# EGM_16843, Activator of Hsp90 ATPase AHSA1-like N-terminal domain-containing protein, Macaca fascicularis [A0A8J8YKD1]

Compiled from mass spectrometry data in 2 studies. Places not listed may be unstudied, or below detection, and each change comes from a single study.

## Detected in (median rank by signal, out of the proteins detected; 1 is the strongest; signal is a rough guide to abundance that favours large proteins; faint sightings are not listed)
- spinal cord; no. 590 of 5200 (1 study)
- cerebral cortex; no. 640 of 5300 (1 study)
- liver; no. 2400 of 4300 (1 study)